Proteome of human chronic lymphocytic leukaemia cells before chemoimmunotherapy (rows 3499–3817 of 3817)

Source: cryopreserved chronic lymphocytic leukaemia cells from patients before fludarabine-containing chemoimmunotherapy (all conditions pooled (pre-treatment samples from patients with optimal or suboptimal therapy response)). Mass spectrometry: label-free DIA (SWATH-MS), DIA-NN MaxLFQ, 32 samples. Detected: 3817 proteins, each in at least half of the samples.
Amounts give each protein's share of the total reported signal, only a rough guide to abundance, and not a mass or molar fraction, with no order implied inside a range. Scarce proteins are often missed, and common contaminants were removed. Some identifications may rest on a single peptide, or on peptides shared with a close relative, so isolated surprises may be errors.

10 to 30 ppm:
Gene,Protein name
ABCD3,ATP-binding cassette sub-family D member 3
ACACA,Acetyl-CoA carboxylase 1
ACTN1,Alpha-actinin-1
ADA,Adenosine deaminase
AIM2,Interferon-inducible protein AIM2
AMPD3,AMP deaminase 3
ARID4A,AT-rich interactive domain-containing protein 4A
ARID4B,AT-rich interactive domain-containing protein 4B
ATAD2,ATPase family AAA domain-containing protein 2
B3GLCT,"Beta-1,3-glucosyltransferase"
BACH2,Transcription regulator protein BACH2
BAZ2A,Bromodomain adjacent to zinc finger domain protein 2A
C1orf174,UPF0688 protein C1orf174
CBLB,E3 ubiquitin-protein ligase CBL-B
CCDC25,Coiled-coil domain-containing protein 25
CCR7,C-C chemokine receptor type 7
CD58,Lymphocyte function-associated antigen 3
CD81,CD81 antigen
CDC42SE2,CDC42 small effector protein 2
CEP120,Centrosomal protein of 120 kDa
CEP170,Centrosomal protein of 170 kDa
CETN2,Centrin-2
CHEK2,Serine/threonine-protein kinase Chk2
CIB1,Calcium and integrin-binding protein 1
CIZ1,Cip1-interacting zinc finger protein
CLASRP,CLK4-associating serine/arginine rich protein
CLC,Galectin-10
CNOT7,CCR4-NOT transcription complex subunit 7
COMMD2,COMM domain-containing protein 2
CWC22,Pre-mRNA-splicing factor CWC22 homolog
D2HGDH,"D-2-hydroxyglutarate dehydrogenase, mitochondrial"
DDX18,ATP-dependent RNA helicase DDX18
DHPS,Deoxyhypusine synthase
DNAAF5,Dynein axonemal assembly factor 5
DOP1B,Protein DOP1B
DUSP12,Dual specificity protein phosphatase 12
EFR3A,Protein EFR3 homolog A
ELOVL1,Very long chain fatty acid elongase 1
EMSY,BRCA2-interacting transcriptional repressor EMSY
ERCC1,DNA excision repair protein ERCC-1
ETS1,Protein C-ets-1
FAM114A2,Protein FAM114A2
FAM53B,Protein FAM53B
FAM98A,Protein FAM98A
FASTKD3,"FAST kinase domain-containing protein 3, mitochondrial"
FILIP1L,Filamin A-interacting protein 1-like
FTH1,Ferritin heavy chain
GNPNAT1,Glucosamine 6-phosphate N-acetyltransferase
GPT2,Alanine aminotransferase 2
GTPBP3,"5-taurinomethyluridine-[tRNA] synthase subunit GTPB3, mitochondrial"
GTPBP6,Putative GTP-binding protein 6
HACD4,Very-long-chain (3R)-3-hydroxyacyl-CoA dehydratase 4
HAUS5,HAUS augmin-like complex subunit 5
HS2ST1,Heparan sulfate 2-O-sulfotransferase 1
HSF1,Heat shock factor protein 1
IDNK,Probable gluconokinase
IFIH1,Interferon-induced helicase C domain-containing protein 1
IKZF1,DNA-binding protein Ikaros
INPP4A,Inositol polyphosphate-4-phosphatase type I A
IPO9,Importin-9
IREB2,Iron-responsive element-binding protein 2
ITCH,E3 ubiquitin-protein ligase Itchy homolog
ITGB3,Integrin beta-3
ITPKB,Inositol-trisphosphate 3-kinase B
KIAA2013,Uncharacterized protein KIAA2013
KPNA1,Importin subunit alpha-5
KRIT1,Krev interaction trapped protein 1
LAIR1,Leukocyte-associated immunoglobulin-like receptor 1
LAX1,Lymphocyte transmembrane adapter 1
LENG8,Leukocyte receptor cluster member 8
LRRK2,Leucine-rich repeat serine/threonine-protein kinase 2
LRSAM1,E3 ubiquitin-protein ligase LRSAM1
MAD2L1BP,MAD2L1-binding protein
MAPKAPK2,MAP kinase-activated protein kinase 2
MARCKS,Myristoylated alanine-rich C-kinase substrate
MBD1,Methyl-CpG-binding domain protein 1
MBNL1,Muscleblind-like protein 1
MED24,Mediator of RNA polymerase II transcription subunit 24
MED25,Mediator of RNA polymerase II transcription subunit 25
MED28,Mediator of RNA polymerase II transcription subunit 28
MED4,Mediator of RNA polymerase II transcription subunit 4
MIA2,Melanoma inhibitory activity protein 2
MMP9,Matrix metalloproteinase-9
MORC2,ATPase MORC2
MRPL27,Large ribosomal subunit protein bL27m
MRPL40,Large ribosomal subunit protein mL40
MRPL54,Large ribosomal subunit protein mL54
MRPL9,Large ribosomal subunit protein bL9m
MSH3,DNA mismatch repair protein Msh3
MT-ND2,NADH-ubiquinone oxidoreductase chain 2
MTERF4,"Transcription termination factor 4, mitochondrial"
MTMR6,"Phosphatidylinositol-3,5-bisphosphate 3-phosphatase MTMR6"
NCDN,Neurochondrin
NCOA6,Nuclear receptor coactivator 6
NDUFAF4,NADH dehydrogenase [ubiquinone] 1 alpha subcomplex assembly factor 4
NHEJ1,Non-homologous end-joining factor 1
NIPSNAP3B,Protein NipSnap homolog 3B
NR3C1,Glucocorticoid receptor
NRDC,Nardilysin
NT5DC3,5'-nucleotidase domain-containing protein 3
NUB1,NEDD8 ultimate buster 1
OSGEPL1,"tRNA N6-adenosine threonylcarbamoyltransferase, mitochondrial"
OTUD6B,Deubiquitinase OTUD6B
PARP14,Protein mono-ADP-ribosyltransferase PARP14
PARS2,"Probable proline--tRNA ligase, mitochondrial"
PATL1,Protein PAT1 homolog 1
PCYOX1L,Prenylcysteine oxidase 1-like
PHC2,Polyhomeotic-like protein 2
PIAS4,E3 SUMO-protein ligase PIAS4
PIK3R2,Phosphatidylinositol 3-kinase regulatory subunit beta
PLBD1,Phospholipase B-like 1
PLEKHG1,Pleckstrin homology domain-containing family G member 1
POLR3A,DNA-directed RNA polymerase III subunit RPC1
PPP2R2D,Serine/threonine-protein phosphatase 2A 55 kDa regulatory subunit B delta isoform
PXN,Paxillin
PYCR2,Pyrroline-5-carboxylate reductase 2
RAB2B,Ras-related protein Rab-2B
RASA3,Ras GTPase-activating protein 3
RBM19,Probable RNA-binding protein 19
RETREG3,Reticulophagy regulator 3
S1PR4,Sphingosine 1-phosphate receptor 4
SAP18,Histone deacetylase complex subunit SAP18
SCOC,Short coiled-coil protein
SDR39U1,Epimerase family protein SDR39U1
SEC24D,Protein transport protein Sec24D
SETDB1,Histone-lysine N-methyltransferase SETDB1
SF3B5,Splicing factor 3B subunit 5
SH2B2,SH2B adapter protein 2
SH2D3C,SH2 domain-containing protein 3C
SIDT2,SID1 transmembrane family member 2
SIK3,Serine/threonine-protein kinase SIK3
SIRT5,"NAD-dependent protein deacylase sirtuin-5, mitochondrial"
SLC30A6,Zinc transporter 6
SPTBN2,"Spectrin beta chain, non-erythrocytic 2"
TBX21,T-box transcription factor TBX21
TCEAL3,Transcription elongation factor A protein-like 3
TMEM165,Putative divalent cation/proton antiporter TMEM165
TOX4,TOX high mobility group box family member 4
TPST2,Protein-tyrosine sulfotransferase 2
TSEN34,tRNA-splicing endonuclease subunit Sen34
TTC38,Tetratricopeptide repeat protein 38
TXLNA,Alpha-taxilin
TYK2,Non-receptor tyrosine-protein kinase TYK2
UBE2J1,Ubiquitin-conjugating enzyme E2 J1
UBE4B,Ubiquitin conjugation factor E4 B
UBFD1,Ubiquitin domain-containing protein UBFD1
UBQLN2,Ubiquilin-2
UTP20,Small subunit processome component 20 homolog
VPS28,Vacuolar protein sorting-associated protein 28 homolog
VPS50,Syndetin
VRK3,Serine/threonine-protein kinase VRK3
WAC,WW domain-containing adapter protein with coiled-coil
WIZ,Protein Wiz
YIF1A,Protein YIF1A
YIPF3,Protein YIPF3
YTHDF2,YTH domain-containing family protein 2
ZC3H6,Zinc finger CCCH domain-containing protein 6
ZC3H7A,Zinc finger CCCH domain-containing protein 7A
ZDHHC13,Palmitoyltransferase ZDHHC13
ZMYND11,Zinc finger MYND domain-containing protein 11
ZMYND8,MYND-type zinc finger-containing chromatin reader ZMYND8

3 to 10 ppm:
Gene,Protein name
ABCB8,Mitochondrial potassium channel ATP-binding subunit
AGAP2,"Arf-GAP with GTPase, ANK repeat and PH domain-containing protein 2"
AGFG1,Arf-GAP domain and FG repeat-containing protein 1
ALCAM,CD166 antigen
ANAPC1,Anaphase-promoting complex subunit 1
ANKLE2,Ankyrin repeat and LEM domain-containing protein 2
AP5B1,AP-5 complex subunit beta-1
APLF,Aprataxin and PNK-like factor
ATG3,Ubiquitin-like-conjugating enzyme ATG3
BPTF,Nucleosome-remodeling factor subunit BPTF
BRAP,BRCA1-associated protein
CALCOCO1,Calcium-binding and coiled-coil domain-containing protein 1
CASP2,Caspase-2
CCNT1,Cyclin-T1
CD6,T-cell differentiation antigen CD6
CD69,Early activation antigen CD69
CD82,CD82 antigen
CDC16,Cell division cycle protein 16 homolog
CDK5,Cyclin-dependent kinase 5
CEP41,Centrosomal protein of 41 kDa
CHD1,Chromodomain-helicase-DNA-binding protein 1
CHD1L,Chromodomain-helicase-DNA-binding protein 1-like
CHID1,Chitinase domain-containing protein 1
CMC4,Cx9C motif-containing protein 4
CNST,Consortin
COG1,Conserved oligomeric Golgi complex subunit 1
COMMD8,COMM domain-containing protein 8
COMTD1,Catechol O-methyltransferase domain-containing protein 1
CXCR4,C-X-C chemokine receptor type 4
CXXC5,CXXC-type zinc finger protein 5
DAAM2,Disheveled-associated activator of morphogenesis 2
DAGLB,Diacylglycerol lipase-beta
DBN1,Drebrin
DDX24,ATP-dependent RNA helicase DDX24
DDX59,Probable ATP-dependent RNA helicase DDX59
DGKG,Diacylglycerol kinase gamma
DHRS11,Dehydrogenase/reductase SDR family member 11
DPH2,2-(3-amino-3-carboxypropyl)histidine synthase subunit 2
DUS2,tRNA-dihydrouridine(20) synthase [NAD(P)+]-like
DUS3L,tRNA-dihydrouridine(47) synthase [NAD(P)(+)]-like
DYNLT1,Dynein light chain Tctex-type 1
ECHDC2,"Enoyl-CoA hydratase domain-containing protein 2, mitochondrial"
EGLN1,Egl nine homolog 1
EHMT1,Histone-lysine N-methyltransferase EHMT1
EMC2,ER membrane protein complex subunit 2
EPG5,Ectopic P granules protein 5 homolog
ERCC3,General transcription and DNA repair factor IIH helicase/translocase subunit XPB
ERMP1,Endoplasmic reticulum metallopeptidase 1
FAM136A,Protein FAM136A
FAM20B,Glycosaminoglycan xylosylkinase
FAM91A1,Protein FAM91A1
FBH1,F-box DNA helicase 1
FBXO2,F-box only protein 2
FCRLA,Fc receptor-like A
FUNDC2,FUN14 domain-containing protein 2
GABARAPL2,Gamma-aminobutyric acid receptor-associated protein-like 2
GIMAP1,GTPase IMAP family member 1
GRSF1,G-rich sequence factor 1
GSDMA,Gasdermin-A
GTF2F1,General transcription factor IIF subunit 1
HDAC10,Polyamine deacetylase HDAC10
HDAC9,Histone deacetylase 9
HEXIM1,Protein HEXIM1
HMGN5,High mobility group nucleosome-binding domain-containing protein 5
ING1,Inhibitor of growth protein 1
ITPR3,"Inositol 1,4,5-trisphosphate-gated calcium channel ITPR3"
JUNB,Transcription factor JunB
KBTBD8,Kelch repeat and BTB domain-containing protein 8
KDM2B,Lysine-specific demethylase 2B
KMT2A,Histone-lysine N-methyltransferase 2A
KPNA2,Importin subunit alpha-1
LPCAT4,Lysophospholipid acyltransferase LPCAT4
MAGED2,Melanoma-associated antigen D2
MAN2C1,Alpha-mannosidase 2C1
MAP3K1,Mitogen-activated protein kinase kinase kinase 1
MAP3K7,Mitogen-activated protein kinase kinase kinase 7
MARK2,Serine/threonine-protein kinase MARK2
MBD4,Methyl-CpG-binding domain protein 4
MCRS1,Microspherule protein 1
MEAF6,Chromatin modification-related protein MEAF6
MED12,Mediator of RNA polymerase II transcription subunit 12
MED30,Mediator of RNA polymerase II transcription subunit 30
MINK1,Misshapen-like kinase 1
MON1B,Vacuolar fusion protein MON1 homolog B
MPHOSPH8,M-phase phosphoprotein 8
MRGBP,MRG/MORF4L-binding protein
MRPL55,Large ribosomal subunit protein mL55
MRPS7,Small ribosomal subunit protein uS7m
MTO1,"5-taurinomethyluridine-[tRNA] synthase subunit MTO1, mitochondrial"
MVK,Mevalonate kinase
MYO5A,Unconventional myosin-Va
NAA25,"N-alpha-acetyltransferase 25, NatB auxiliary subunit"
NEDD1,Protein NEDD1
NFATC2IP,NFATC2-interacting protein
NOL8,Nucleolar protein 8
OAT,"Ornithine aminotransferase, mitochondrial"
OSBPL7,Oxysterol-binding protein-related protein 7
PAK1IP1,p21-activated protein kinase-interacting protein 1
PARVB,Beta-parvin
PAWR,PRKC apoptosis WT1 regulator protein
PDE4DIP,Myomegalin
PHF1,PHD finger protein 1
PHF11,PHD finger protein 11
PHF12,PHD finger protein 12
PLEKHA1,Pleckstrin homology domain-containing family A member 1
POGLUT3,Protein O-glucosyltransferase 3
PPP2R1B,Serine/threonine-protein phosphatase 2A 65 kDa regulatory subunit A beta isoform
PRR12,Proline-rich protein 12
PRXL2B,Prostamide/prostaglandin F synthase
PSME4,Proteasome activator complex subunit 4
PTGR2,Prostaglandin reductase 2
PTRH2,"Peptidyl-tRNA hydrolase 2, mitochondrial"
RAD54L2,Helicase ARIP4
RALGAPA1,Ral GTPase-activating protein subunit alpha-1
RALGAPB,Ral GTPase-activating protein subunit beta
RASGRP3,Ras guanyl-releasing protein 3
RELB,Transcription factor RelB
RENBP,N-acylglucosamine 2-epimerase
RMND1,Required for meiotic nuclear division protein 1 homolog
RPP25,Ribonuclease P protein subunit p25
RPP40,Ribonuclease P protein subunit p40
RPS6KA4,Ribosomal protein S6 kinase alpha-4
SAR1A,Small COPII coat GTPase SAR1A
SCAF8,SR-related and CTD-associated factor 8
SCPEP1,Retinoid-inducible serine carboxypeptidase
SDF2,Stromal cell-derived factor 2
SEC11C,Signal peptidase complex catalytic subunit SEC11C
SLC25A10,Mitochondrial dicarboxylate carrier
SLC25A36,Solute carrier family 25 member 36
SP2,Transcription factor Sp2
SS18,Protein SSXT
STARD10,START domain-containing protein 10
STX11,Syntaxin-11
STX16,Syntaxin-16
SZRD1,SUZ RNA-binding domain-containing
TAF3,Transcription initiation factor TFIID subunit 3
TARBP1,tRNA (guanosine(18)-2'-O)-methyltransferase TARBP1
TARS3,"Threonine--tRNA ligase 2, cytoplasmic"
TBC1D10B,TBC1 domain family member 10B
TBCE,Tubulin-specific chaperone E
TBCK,TBC domain-containing protein kinase-like protein
TEP1,Telomerase protein component 1
TEX10,Testis-expressed protein 10
TMEM120A,Transmembrane protein 120A
TMEM243,Transmembrane protein 243
TRAPPC11,Trafficking protein particle complex subunit 11
TSC1,Hamartin
TSC2,Tuberin
UIMC1,BRCA1-A complex subunit RAP80
UQCR11,Cytochrome b-c1 complex subunit 10
UTP14A,U3 small nucleolar RNA-associated protein 14 homolog A
VPS53,Vacuolar protein sorting-associated protein 53 homolog
WEE1,Wee1-like protein kinase
ZBED1,E3 SUMO-protein ligase ZBED1
ZBTB4,Zinc finger and BTB domain-containing protein 4
ZNF316,Zinc finger protein 316

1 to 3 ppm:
Gene,Name
BRD1,Bromodomain-containing protein 1
NOMO1,BOS complex subunit NOMO1